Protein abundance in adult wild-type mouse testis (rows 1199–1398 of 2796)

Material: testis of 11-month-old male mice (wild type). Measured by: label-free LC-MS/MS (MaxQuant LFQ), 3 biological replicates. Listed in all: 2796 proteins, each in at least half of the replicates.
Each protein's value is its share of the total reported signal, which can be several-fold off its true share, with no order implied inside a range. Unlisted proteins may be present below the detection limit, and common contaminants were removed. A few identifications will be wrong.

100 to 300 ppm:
- Complex I assembly factor ACAD9, mitochondrial (Acad9) [Q8JZN5]
- S-adenosylhomocysteine hydrolase-like protein 1 (Ahcyl1) [Q80SW1]
- GTP:AMP phosphotransferase AK3, mitochondrial (Ak3) [Q9WTP7]
- Delta-1-pyrroline-5-carboxylate dehydrogenase, mitochondrial (Aldh4a1) [Q8CHT0]
- Acylamino-acid-releasing enzyme (Apeh) [Q8R146]
- ADP-ribosylation factor 5 (Arf5) [P84084]
- ADP-ribosylation factor-like protein 1 (Arl1) [P61211]
- Argininosuccinate lyase (Asl) [Q91YI0]
- BAG family molecular chaperone regulator 5 (Bag5) [Q8CI32]
- B-cell receptor-associated protein 31 (Bcap31) [Q61335]
- CD109 antigen (Cd109) [Q8R422]
- Chloride intracellular channel protein 4 (Clic4) [Q9QYB1]
- Collagen alpha-2(I) chain (Col1a2) [Q01149]
- Coronin-1C (Coro1c) [Q9WUM4]
- Procathepsin L (Ctsl) [P06797]
- Doublesex- and mab-3-related transcription factor B1 (Dmrtb1) [A2A9I7]
- Dynein axonemal heavy chain 3 (Dnah3) [Q8BW94]
- Dihydropyrimidinase-related protein 4 (Dpysl4) [O35098]
- Dr1-associated corepressor (Drap1) [Q9D6N5]
- Enoyl-CoA delta isomerase 1, mitochondrial (Eci1) [P42125]
- Enoyl-CoA delta isomerase 2 (Eci2) [Q9WUR2]
- Translation initiation factor eIF2B subunit beta (Eif2b2) [Q99LD9]
- Galactokinase (Galk1) [Q9R0N0]
- GLIPR1-like protein 1 (Glipr1l1) [Q9DAG6]
- Protein Hook homolog 1 (Hook1) [Q8BIL5]
- Hsp70-binding protein 1 (Hspbp1) [Q99P31]
- Intraflagellar transport protein 22 homolog (Ift22) [Q9DAI2]
- Immunoglobulin kappa constant (Igkc) [P01837]
- Kinesin light chain 2 (Klc2) [O88448]
- Lysosome-associated membrane glycoprotein 1 (Lamp1) [P11438]
- Legumain (Lgmn) [O89017]
- Leucine-rich repeat-containing protein 34 (Lrrc34) [Q9DAM1]
- Leucine-rich repeat-containing protein 59 (Lrrc59) [Q922Q8]
- U6 snRNA-associated Sm-like protein LSm2 (Lsm2) [O35900]
- Mitochondrial pyruvate carrier 2 (Mpc2) [Q9D023]
- Myosin light chain kinase, smooth muscle (Mylk) [Q6PDN3]
- NADH dehydrogenase [ubiquinone] iron-sulfur protein 2, mitochondrial (Ndufs2) [Q91WD5]
- NAD(P) transhydrogenase, mitochondrial (Nnt) [Q61941]
- BOS complex subunit NOMO1 (Nomo1) [Q6GQT9]
- Vesicle-fusing ATPase (Nsf) [P46460]
- ADP-ribose pyrophosphatase, mitochondrial (Nudt9) [Q8BVU5]
- Polyadenylate-binding protein-interacting protein 1 (Paip1) [Q8VE62]
- Propionyl-CoA carboxylase beta chain, mitochondrial (Pccb) [Q99MN9]
- Profilin-2 (Pfn2) [Q9JJV2]
- Phosphomannomutase 2 (Pmm2) [Q9Z2M7]
- Serine/threonine-protein phosphatase 6 regulatory subunit 3 (Ppp6r3) [Q922D4]
- Protein arginine N-methyltransferase 7 (Prmt7) [Q922X9]
- Phosphoribosyl pyrophosphate synthase-associated protein 2 (Prpsap2) [Q8R574]
- 26S proteasome non-ATPase regulatory subunit 5 (Psmd5) [Q8BJY1]
- Proteasome activator complex subunit 3 (Psme3) [P61290]
- Proteasome activator complex subunit 4 (Psme4) [Q5SSW2]
- Dihydropteridine reductase (Qdpr) [Q8BVI4]
- UV excision repair protein RAD23 homolog B (Rad23b) [P54728]
- Ras-related protein Ral-B (Ralb) [Q9JIW9]
- RNA-binding protein 25 (Rbm25) [B2RY56]
- Large ribosomal subunit protein uL16 (Rpl10) [Q6ZWV3]
- Large ribosomal subunit protein eL20 (Rpl18a) [P62717]
- RNA 3'-terminal phosphate cyclase (RtcA) [Q9D7H3]
- Stabilizer of axonemal microtubules 4 (Saxo4) [Q148A4]
- Secernin-1 (Scrn1) [Q9CZC8]
- Alpha-2-antiplasmin (Serpinf2) [Q61247]
- Small glutamine-rich tetratricopeptide repeat-containing protein alpha (Sgta) [Q8BJU0]
- Endophilin-A2 (Sh3gl1) [Q62419]
- Monocarboxylate transporter 1 (Slc16a1) [P53986]
- SWI/SNF-related matrix-associated actin-dependent regulator of chromatin subfamily A member 5 (Smarca5) [Q91ZW3]
- U2 small nuclear ribonucleoprotein A' (Snrpa1) [P57784]
- Sorting nexin-5 (Snx5) [Q9D8U8]
- Serine/arginine-rich splicing factor 9 (Srsf9) [Q9D0B0]
- Testis-expressed protein 30 (Tex30) [Q3TUU5]
- Thyroid hormone receptor-associated protein 3 (Thrap3) [Q569Z6]
- Lamina-associated polypeptide 2, isoforms beta/delta/epsilon/gamma (Tmpo) [Q61029]
- Tumor protein D54 (Tpd52l2) [Q9CYZ2]
- E3 ubiquitin-protein ligase TRIP12 (Trip12) [G5E870]
- Tetratricopeptide repeat protein 21B (Ttc21b) [Q0HA38]
- Tubby-related protein 2 (Tulp2) [P46686]
- Thioredoxin reductase 1, cytoplasmic (Txnrd1) [Q9JMH6]
- Splicing factor U2AF 35 kDa subunit (U2af1/U2af1l4) [Q9D883]
- UDP-glucuronosyltransferase 1A7 (Ugt1a7/Ugt1a9) [Q6ZQM8]
- Zinc finger MYND domain-containing protein 10 (Zmynd10) [Q99ML0]
- Zona pellucida sperm-binding protein 3 receptor (Zp3r) [Q60736]

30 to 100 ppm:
- Isobutyryl-CoA dehydrogenase, mitochondrial (Acad8) [Q9D7B6]
- Short/branched chain specific acyl-CoA dehydrogenase, mitochondrial (Acadsb) [Q9DBL1]
- Apoptotic chromatin condensation inducer in the nucleus (Acin1) [Q9JIX8]
- Fatty acid CoA ligase Acsl3 (Acsl3) [Q9CZW4]
- Disintegrin and metalloproteinase domain-containing protein 5 (Adam5) [Q3TTE0]
- Aldehyde dehydrogenase family 3 member A2 (Aldh3a2) [P47740]
- AP-2 complex subunit alpha-2 (Ap2a2) [P17427]
- Rho GDP-dissociation inhibitor 2 (Arhgdib) [Q61599]
- ADP-ribosylation factor-like protein 2-binding protein (Arl2bp) [Q9D385]
- Armadillo repeat-containing protein 12 (Armc12) [Q80X86]
- Actin-related protein 2/3 complex subunit 4 (Arpc4) [P59999]
- BolA-like protein 2 (Bola2) [Q8BGS2]
- Transcription factor BTF3 (Btf3) [Q64152]
- Ubiquitin-conjugating enzyme E2 R1 (Cdc34) [Q8CFI2]
- Centrin-4 (Cetn4) [Q8K4K1]
- Complement factor B (Cfb) [P04186]
- MICOS complex subunit Mic19 (Chchd3) [Q9CRB9]
- Coatomer subunit gamma-1 (Copg1) [Q9QZE5]
- Casein kinase I isoform alpha (Csnk1a1) [Q8BK63]
- Cullin-4B (Cul4b) [A2A432]
- 2,4-dienoyl-CoA reductase [(3E)-enoyl-CoA-producing], mitochondrial (Decr1) [Q9CQ62]
- Desmin (Des) [P31001]
- DnaJ homolog subfamily C member 10 (Dnajc10) [Q9DC23]
- Protein dpy-30 homolog (Dpy30) [Q99LT0]
- Thymidylate kinase (Dtymk) [P97930]
- Delta(3,5)-Delta(2,4)-dienoyl-CoA isomerase, mitochondrial (Ech1) [O35459]
- Eukaryotic translation initiation factor 3 subunit K (Eif3k) [Q9DBZ5]
- Eukaryotic translation initiation factor 4 gamma 2 (Eif4g2) [Q62448]
- Eukaryotic translation initiation factor 5B (Eif5b) [Q05D44]
- Band 4.1-like protein 3 (Epb41l3) [Q9WV92]
- Ezrin (Ezr) [P26040]
- Fibrous sheath-interacting protein 2 (Fsip2) [A2ARZ3]
- Rab GDP dissociation inhibitor alpha (Gdi1) [P50396]
- Glucosamine-6-phosphate deaminase 2 (Gnpda2) [Q9CRC9]
- Glutathione S-transferase theta-1 (Gstt1) [Q64471]
- Gametocyte-specific factor 1 (Gtsf1) [Q9DAN6]
- Haloacid dehalogenase-like hydrolase domain-containing 5 (Hdhd5) [Q91WM2]
- Hippocalcin-like protein 1 (Hpcal1/Hpca) [P62748]
- Heat shock factor-binding protein 1 (Hsbp1) [Q9CQZ1]
- Very-long-chain 3-oxoacyl-CoA reductase (Hsd17b12) [O70503]
- Insulin-degrading enzyme (Ide) [Q9JHR7]
- Importin-7 (Ipo7) [Q9EPL8]
- Integrin beta-1 (Itgb1) [P09055]
- Izumo sperm-egg fusion protein 1 (Izumo1) [Q9D9J7]
- Kinesin-like protein KIF2A (Kif2a) [P28740]
- Importin subunit alpha-4 (Kpna3) [O35344]
- Lipoma-preferred partner homolog (Lpp) [Q8BFW7]
- U6 snRNA-associated Sm-like protein LSm8 (Lsm8) [Q6ZWM4]
- Epididymis-specific alpha-mannosidase (Man2b2) [O54782]
- Protein misato homolog 1 (Msto1) [Q2YDW2]
- Cytochrome c oxidase subunit 1 (Mtco1) [P00397]
- Metaxin-1 (Mtx1) [P47802]
- NADH dehydrogenase [ubiquinone] 1 alpha subcomplex subunit 9, mitochondrial (Ndufa9) [Q9DC69]
- NADH dehydrogenase [ubiquinone] iron-sulfur protein 3, mitochondrial (Ndufs3) [Q9DCT2]
- Deaminated glutathione amidase (Nit1) [Q8VDK1]
- Non-POU domain-containing octamer-binding protein (Nono) [Q99K48]
- 5'-nucleotidase (Nt5e) [Q61503]
- Tudor-interacting repair regulator protein (Nudt16l1) [Q8VHN8]
- Nuclear pore glycoprotein p62 (Nup62) [Q63850]
- Nuclear pore complex protein Nup85 (Nup85) [Q8R480]
- Outer dynein arm-docking complex subunit 2 (Odad2) [B2RY50]
- 28 kDa heat- and acid-stable phosphoprotein (Pdap1) [Q3UHX2]
- Programmed cell death protein 6 (Pdcd6) [P12815]
- Retinal rod rhodopsin-sensitive cGMP 3',5'-cyclic phosphodiesterase subunit delta (Pde6d) [O55057]
- Phosphoacetylglucosamine mutase (Pgm3) [Q9CYR6]
- Presequence protease, mitochondrial (Pitrm1) [Q8K411]
- Plasminogen (Plg) [P20918]
- Serine/threonine-protein phosphatase PP1-beta catalytic subunit (Ppp1cb) [P62141]
- Serine/threonine-protein phosphatase 2B catalytic subunit gamma isoform (Ppp3cc) [P48455]
- Prostaglandin reductase 2 (Ptgr2) [Q8VDQ1]
- mRNA export factor (Rae1) [Q8C570]
- Histone-binding protein RBBP7 (Rbbp7) [Q60973]
- Serine hydrolase RBBP9 (Rbbp9) [O88851]
- RNA-binding protein 14 (Rbm14) [Q8C2Q3]
- RNA-binding protein 39 (Rbm39) [Q8VH51]
- Retinol-binding protein 1 (Rbp1) [Q00915]
- Radixin (Rdx) [P26043]
- Aminopeptidase B (Rnpep) [Q8VCT3]
- Large ribosomal subunit protein eL24 (Rpl24) [Q8BP67]
- Large ribosomal subunit protein eL28 (Rpl28) [P41105]
- Large ribosomal subunit protein eL33 (Rpl35a) [O55142]
- Large ribosomal subunit protein eL38 (Rpl38) [Q9JJI8]
- Small ribosomal subunit protein eS17 (Rps17) [P63276]
- Small ribosomal subunit protein eS24 (Rps24) [P62849]
- Reticulon-4 (Rtn4) [Q99P72]
- Protein S100-A10 (S100a10) [P08207]
- Deoxynucleoside triphosphate triphosphohydrolase SAMHD1 (Samhd1) [Q60710]
- Secretory carrier-associated membrane protein 1 (Scamp1) [Q8K021]
- Sec1 family domain-containing protein 1 (Scfd1) [Q8BRF7]
- Stromal cell-derived factor 2-like protein 1 (Sdf2l1) [Q9ESP1]
- Septin-9 (Septin9) [Q80UG5]
- Nucleotide exchange factor SIL1 (Sil1) [Q9EPK6]
- NAD-dependent protein deacetylase sirtuin-2 (Sirt2) [Q8VDQ8]
- Tricarboxylate transport protein, mitochondrial (Slc25a1) [Q8JZU2]
- Large neutral amino acids transporter small subunit 1 (Slc7a5) [Q9Z127]
- WD40 repeat-containing protein SMU1 (Smu1) [Q3UKJ7]
- Small nuclear ribonucleoprotein Sm D2 (Snrpd2) [P62317]
- Small nuclear ribonucleoprotein F (Snrpf) [P62307]
- NHP2-like protein 1 (Snu13) [Q9D0T1]
- Sperm acrosome membrane-associated protein 1 (Spaca1) [Q9DA48]
- Sperm-associated antigen 16 protein (Spag16) [Q8K450]
- Sepiapterin reductase (Spr) [Q64105]
- Serine/arginine-rich splicing factor 10 (Srsf10) [Q9R0U0]
- Serine/arginine-rich splicing factor 5 (Srsf5) [O35326]
- Translocon-associated protein subunit alpha (Ssr1) [Q9CY50]
- Nesprin-2 (Syne2) [Q6ZWQ0]
- Threonine--tRNA ligase 1, cytoplasmic (Tars1) [Q9D0R2]
- Threonine synthase-like 1 (Thnsl1) [Q8BH55]
- Transmembrane 9 superfamily member 2 (Tm9sf2) [P58021]
- Toll-interacting protein (Tollip) [Q9QZ06]
- Nucleoprotein TPR (Tpr) [F6ZDS4]
- Tubulin polyglutamylase TTLL5 (Ttll5) [Q8CHB8]
- Twinfilin-1 (Twf1) [Q91YR1]
- Ubiquitin-like domain-containing CTD phosphatase 1 (Ublcp1) [Q8BGR9]
- Ubiquitin carboxyl-terminal hydrolase 24 (Usp24) [B1AY13]
- Vacuolar protein sorting-associated protein 29 (Vps29) [Q9QZ88]
- Ribosome biogenesis protein WDR12 (Wdr12) [Q9JJA4]
- Exportin-7 (Xpo7) [Q9EPK7]
- CAAX prenyl protease 1 homolog (Zmpste24) [Q80W54]
- Zyxin (Zyx) [Q62523]